## LTBP1 (Latent-transforming growth factor beta-binding protein 1), Homo sapiens (entries 1 to 238 of 476)

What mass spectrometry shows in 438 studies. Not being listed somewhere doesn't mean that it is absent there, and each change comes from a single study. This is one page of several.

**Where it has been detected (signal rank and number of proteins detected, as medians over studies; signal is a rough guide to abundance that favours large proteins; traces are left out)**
blood platelets  #84 of 2600 (4 studies, 34 to 100)
platelets  #110 of 3100 (7 studies, 21 to 220)
thoracic aorta  #270 of 6800 (1 study)
retinal pigment epithelium  #300 of 7100 (1 study)
iPSC-derived retinal pigment epithelium  #340 of 7600 (1 study)
pancreatic tumor stroma  #180 of 1900 (1 study)
gastric tumor stroma  #170 of 1500 (1 study)
leukocytes  #130 of 880 (1 study)
aortic valve  #270 of 3800 (1 study)
MRC-5 cells  #270 of 3600 (2 studies, 100 to 440)
HFFF2 cells  #450 of 6700 (1 study)
amniotic fluid  #230 of 1700 (2 studies, 81 to 380)
lymph node perfusate  #220 of 1500 (1 study)
carotid artery  #270 of 2200 (1 study)
tumor  #490 of 6200 (1 study)
HFFF-TERT fibroblasts (Homo sapiens with Human betaherpesvirus 5)  #540 of 7000 (2 studies, 290 to 780)
peripheral blood mononuclear cells  #500 of 6100 (4 studies, 210 to 1500)
fibroblasts  #540 of 7000 (2 studies, 390 to 700)
coronary artery  #200 of 880 (1 study)
MRC-5 cells (Homo sapiens with Simian adenovirus Y25 with Severe acute respiratory syndrome coronavirus 2)  #530 of 5900 (1 study)
infrarenal aorta  #340 of 2300 (1 study)
spleen  #410 of 3200 (1 study)
fibroblastic foci  #380 of 2700 (1 study)
fibroblasts (Homo sapiens with Murine respirovirus)  #660 of 7300 (1 study)
pancreatic tumor  #580 of 5100 (4 studies, 350 to 780)
femoral artery  #510 of 3600 (1 study)
carotid atherosclerotic plaque  #490 of 3000 (2 studies, 420 to 560)
lentoid bodies  #910 of 8700 (1 study)
amnion  #460 of 2100 (1 study)
medulla-derived Silk-Ovarioids  #240 of 580 (1 study)
pelvis bone marrow  #750 of 5500 (1 study)
aqueous humor  #400 of 1500 (2 studies, 390 to 400)
lung fibroblasts on scaffold  #210 of 390 (1 study)
iPSC-derived cardiac cells  #880 of 6800 (1 study)
cortex-derived Silk-Ovarioids  #260 of 580 (1 study)
aortic endothelial cells  #1000 of 8600 (1 study)
lens capsule  #290 of 680 (2 studies)
synovial membrane  #970 of 7000 (1 study)
cardiac organoids  #860 of 5200 (2 studies, 730 to 1000)
arterial media  #320 of 670 (1 study)
fibroblasts (Homo sapiens with Human betaherpesvirus 5)  #1000 of 6900 (1 study)
blood  #730 of 3400 (1 study)
foreskin fibroblasts  #1100 of 7200 (1 study)
gastric tumor tissue  #510 of 1500 (1 study)
mesenchymal stem cells  #1100 of 6900 (2 studies, 140 to 2200)
valve interstitial cells  #1300 of 7600 (1 study)
blood plasma  #380 of 680 (8 studies, middle half 340 to 480)
brain endothelial cells  #1300 of 8500 (1 study)
urine  #580 of 1500 (7 studies, 380 to 1600)
cerebrospinal fluid  #460 of 960 (16 studies, middle half 340 to 610)
umbilical vein endothelial cells  #890 of 3600 (2 studies, 840 to 940)
mitral valve  #650 of 1900 (2 studies, 290 to 1000)
lung endothelial cells  #1400 of 8500 (1 study)
thrombus  #640 of 1800 (2 studies, 430 to 860)
NT2-D1 cells  #1100 of 4800 (1 study)
chorionic villus  #400 of 680 (1 study)
left atrium  #1100 of 5300 (1 study)
bone marrow plasma cells  #1100 of 4400 (2 studies, 1000 to 1100)
blood outgrowth endothelial cells  #1500 of 8300 (1 study)
pancreatic neuroendocrine neoplasm  #1400 of 7000 (1 study)
red blood cells  #380 of 550 (1 study)
liver endothelial cells  #1500 of 8400 (1 study)
olfactory mucosa  #940 of 3300 (1 study)
pleura  #1200 of 5500 (1 study)
midbrain organoids  #1300 of 6300 (1 study)
gastric tumor tissue immune cells  #670 of 1600 (1 study)
feces  #410 of 610 (1 study)
colorectal tumor  #1300 of 6100 (3 studies, 1000 to 2500)
craniopharyngioma  #1000 of 3600 (1 study)
right atrium  #1200 of 5200 (2 studies, 1000 to 1400)
kidney tubulointerstitium  #1400 of 6800 (1 study)
right atrial appendage  #1100 of 3900 (1 study)
heart  #1200 of 4200 (3 studies, 910 to 1300)
head and neck squamous cell carcinoma tumor  #1800 of 9200 (1 study)
placental villi (Homo sapiens with Zika virus)  #1100 of 3200 (1 study)
iPSC-derived cardiomyocytes  #1300 of 4600 (6 studies, 750 to 3100)
exocrine pancreas parenchyma  #1600 of 5900 (1 study)
prostate cancer cells  #910 of 2000 (1 study)
iris  #1100 of 2800 (1 study)
colon  #1600 of 5800 (2 studies, 1200 to 2100)
dermal fibroblasts  #1600 of 5800 (4 studies, 520 to 1900)
kidney endothelial cells  #2000 of 8500 (1 study)
placental villi  #1200 of 3200 (1 study)
BT40 cells  #1500 of 4600 (1 study)
bronchoalveolar lavage fluid  #970 of 2000 (1 study)
3D bone model  #1300 of 3300 (1 study)
pancreatic stroma  #990 of 2000 (1 study)
vertebra bone marrow  #1600 of 5400 (1 study)
skin  #1500 of 4700 (5 studies, 1400 to 2700)
OCI-Ly1 cells  #2000 of 7900 (1 study)
ovarian carcinoma  #1500 of 4400 (1 study)
metastatic pancreatic ductal adenocarcinoma tumor  #1900 of 7000 (1 study)
HFFF-TERT fibroblasts  #1900 of 6900 (2 studies, 340 to 3500)
liver metastasis  #2000 of 7000 (1 study)
sonicate fluid  #1200 of 2700 (1 study)
kidney organoids  #1400 of 3500 (1 study)
uterine fluid  #1200 of 2400 (1 study)
anus  #1200 of 2600 (1 study)
adrenal gland  #2000 of 6900 (2 studies, 1600 to 2400)
mesangial cells  #2000 of 6800 (1 study)
esophagus  #1900 of 5900 (2 studies, 1600 to 2100)
tear fluid  #1100 of 2100 (2 studies)
skin fibroblasts  #1500 of 4100 (3 studies, 1100 to 5200)
heart left ventricle  #1800 of 5600 (2 studies, 1700 to 1900)
urinary bladder  #1700 of 4600 (1 study)
lung tumor  #1700 of 4700 (5 studies, 1100 to 2300)
skull bone marrow  #1700 of 4300 (1 study)
interventricular septum  #1900 of 5400 (1 study)
monocytes  #1400 of 3200 (2 studies, 840 to 2100)
cartilage chondrocytes  #1400 of 3100 (1 study)
outer annulus fibrosus  #1000 of 1500 (1 study)
HFFF-TERT fibroblasts (Homo sapiens with Vaccinia virus)  #2200 of 6900 (2 studies, 460 to 4000)
DKFZ-BT40 cells  #2100 of 5600 (1 study)
transplanted colon organoids  #1900 of 4700 (1 study)
HUVEC  #2700 of 8500 (3 studies, 1300 to 2700)
cardiac microtissue  #1700 of 3300 (1 study)
articular cartilage  #1800 of 3800 (2 studies, 360 to 3200)
muscle-tendon tissue  #1600 of 3000 (1 study)
DKFZ-BT66 cells  #2200 of 5700 (1 study)
iPSC-derived astrocytes  #2500 of 6900 (2 studies, 2100 to 2800)
cardiac endothelial cells  #2700 of 8400 (1 study)
myocardium  #2300 of 6000 (1 study)
peripheral blood leukemia cells  #2300 of 5800 (1 study)
Burkitt lymphoma tumor  #2100 of 4900 (1 study)
endothelial colony forming cells  #2700 of 8300 (1 study)
coronary artery smooth muscle cells  #1800 of 3600 (2 studies, 1400 to 2200)
dermal microvascular endothelial cells  #2400 of 6500 (1 study)
cardiac fibroblasts  #1500 of 2400 (1 study)
lung  #1800 of 3400 (7 studies, 770 to 2600)
cultured breast cell line  #2500 of 6900 (1 study)
brown adipocytes  #1700 of 3100 (1 study)
CD34+ bone marrow cells  #2000 of 4100 (1 study)
TIG-3 cells  #2600 of 6700 (1 study)
oral squamous cell carcinoma  #2100 of 4600 (1 study)
kidney tubular epithelial cells  #3000 of 9200 (1 study)
liver spheroids  #2500 of 5900 (1 study)
colorectal adenoma  #2300 of 5200 (2 studies, 1700 to 3000)
CD4+CCR6+ T cells  #2300 of 5000 (1 study)
tumor interstitial fluid  #1600 of 2200 (1 study)
left ventricle  #2500 of 5600 (4 studies, 2000 to 3800)
iPSC-derived cardioids  #2200 of 4600 (1 study)
meninges  #1900 of 3100 (1 study)
colon mucosa  #2400 of 4900 (1 study)
tonsil  #2400 of 5000 (1 study)
placenta barrier model  #2900 of 7000 (1 study)
lung microvascular endothelial cells  #2300 of 4600 (1 study)
pancreatic tumor epithelium  #2000 of 3200 (1 study)
SGBS preadipocytes  #1800 of 2600 (1 study)
ERα-CALUX cells  #2400 of 4700 (1 study)
ovarian tumor  #3000 of 7300 (3 studies, 2200 to 3900)
bile duct  #1900 of 2800 (2 studies, 560 to 3200)
dental pulp stem cells  #2400 of 4400 (1 study)
HEL92.1.7 cells  #2700 of 5800 (1 study)
liver  #2600 of 5000 (6 studies, 1200 to 3300)
HEL cells  #2700 of 5500 (1 study)
bone marrow mesenchymal stem cells  #3100 of 7100 (1 study)
aortic smooth muscle cells  #2800 of 5300 (1 study)
dermal lymphatic endothelial cells  #2600 of 4600 (1 study)
hESC-derived organoids  #3300 of 7200 (1 study)
PC-3 cells  #3200 of 7000 (4 studies, 2000 to 6100)
JJN-3 cells  #3600 of 8400 (1 study)
gingival fibroblasts (Homo sapiens with Human alphaherpesvirus 1)  #2800 of 5200 (1 study)
astrocytes  #3000 of 5600 (1 study)
prostate  #2700 of 4700 (2 studies, 1600 to 3800)
HFFF-TERT fibroblasts (Homo sapiens with human cytomegalovirus)  #3100 of 5800 (1 study)
endometrium  #2500 of 4000 (1 study)
occipital artery  #2700 of 4200 (1 study)
iPSC-derived astrocytes (Homo sapiens with JC polyomavirus)  #3700 of 7600 (1 study)
iPSC-derived myoblasts  #3200 of 5700 (1 study)
coronary artery endothelial cells  #3000 of 4800 (2 studies, 2800 to 3300)
kidney tubules  #3100 of 5000 (1 study)
1BR3-hTERT cells  #3800 of 7400 (1 study)
HFF-1 cells  #3700 of 7200 (2 studies, 3600 to 3800)
melanoma  #3500 of 6100 (2 studies, 3000 to 4000)
urothelial cells (Homo sapiens with BK polyomavirus)  #3900 of 7500 (1 study)
skull  #3200 of 5100 (1 study)
breast  #3600 of 6600 (2 studies, 3500 to 3700)
MFM223 and MDA-MB-231 cells  #3700 of 6900 (1 study)
cerebral organoids  #3900 of 7500 (3 studies, 1700 to 4300)
KYSE-270 cells  #4100 of 8300 (1 study)
Hs 578T cells  #3500 of 5800 (1 study)
SCC13 cells  #3000 of 4400 (1 study)
astrocytes (Homo sapiens with Human immunodeficiency virus 1 with Severe acute respiratory syndrome coronavirus 2)  #3400 of 5600 (1 study)
urothelial cells  #4000 of 7500 (1 study)
kidney  #3400 of 5200 (2 studies, 2300 to 4400)
HT-1080 cells  #4400 of 8900 (1 study)
astrocytes (Homo sapiens with Severe acute respiratory syndrome coronavirus 2)  #3500 of 5600 (1 study)
tumor pericytes  #3500 of 5600 (1 study)
AML blasts  #3400 of 5000 (1 study)
N/TERT-1 keratinocytes  #4000 of 6900 (1 study)
vertebra  #3600 of 5700 (1 study)
pelvis  #3500 of 5400 (1 study)
AML cells  #3800 of 6000 (1 study)
SH-SY5Y cells  #4500 of 8400 (1 study)
D283 Med cells  #4800 of 9600 (1 study)
pancreas  #3900 of 6300 (2 studies, 3700 to 4100)
fibroblasts (Homo sapiens with human cytomegalovirus)  #4000 of 6600 (1 study)
embryoid bodies  #4400 of 7200 (1 study)
choroid plexus organoids  #4100 of 6300 (1 study)
colon goblet cells  #4300 of 6800 (1 study)
induced pluripotent stem cells  #4700 of 8000 (3 studies, 4100 to 5300)
U2OS cells  #5100 of 9000 (2 studies, 3800 to 6300)
A549 cells  #4300 of 6200 (1 study)
colon organoids  #4700 of 7500 (1 study)
ARPE-19 cells  #5100 of 8300 (1 study)
iPSC-derived midbrain progenitor cells  #4700 of 6700 (1 study)
LM2 cells  #5000 of 7100 (1 study)
NCI-H929 cells  #5500 of 8500 (1 study)
1321N1 cells  #6800 of 11000 (1 study)
HEK293 cells  #7300 of 11000 (1 study)
Merkel cell carcinoma xenograft tumor (Homo sapiens with Mus musculus)  #7400 of 11000 (1 study)

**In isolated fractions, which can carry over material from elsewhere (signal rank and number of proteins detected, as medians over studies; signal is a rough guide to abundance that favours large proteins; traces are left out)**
dental pulp stem cells, culture medium  #13 of 2300 (1 study)
stem cells from human exfoliated deciduous teeth, culture medium  #14 of 2100 (1 study)
platelets, secretome  #14 of 1900 (1 study)
bone marrow mesenchymal stromal cells, culture medium  #19 of 1900 (1 study)
HS-5 cells, culture medium  #28 of 1900 (1 study)
RPE-1 cells, cell-derived extracellular matrix  #23 of 1200 (1 study)
JEG-3 cells, extracellular vesicles  #36 of 1600 (1 study)
iPSC-derived cardiomyocytes, culture medium  #40 of 1500 (1 study)
cancer-associated fibroblasts, culture medium  #54 of 2300 (2 studies, 44 to 64)
platelet releasate, secreted proteins  #15 of 170 (1 study)
WI-26 fibroblasts, culture medium  #54 of 2000 (1 study)
T-47D cells, extracellular vesicles  #32 of 690 (1 study)
leukocyte- and platelet-rich fibrin, culture medium  #39 of 900 (1 study)
lung fibroblasts, extracellular matrix  #38 of 850 (1 study)
HEp3 xenograft tumor, extracellular matrix (Homo sapiens with Mus musculus)  #19 of 180 (1 study)
adipose-derived stem cells, culture medium  #39 of 700 (1 study)
aorta, anion exchange early peak  #53 of 1200 (1 study)
iPSC-derived cardiac fibroblast matrix, decellularized extracellular matrix  #130 of 5700 (1 study)
osteochondral explant culture medium, culture medium  #39 of 450 (1 study)
RPE-1 cells, culture medium  #40 of 410 (1 study)
breast fibroblasts, extracellular vesicles  #75 of 1100 (1 study)
amniotic fluid, depleted of abundant proteins (Homo sapiens with Human cytomegalovirus)  #73 of 960 (1 study)
HUVEC, extracellular matrix deposit  #98 of 1700 (1 study)
UM-UC-3 cells, extracellular matrix  #61 of 650 (1 study)
fibroblasts, culture medium  #55 of 510 (2 studies, 48 to 62)
adipose-derived mesenchymal stromal cells, culture medium  #150 of 3700 (2 studies, 100 to 200)
mesenchymal stromal cells, extracellular vesicles  #130 of 2200 (1 study)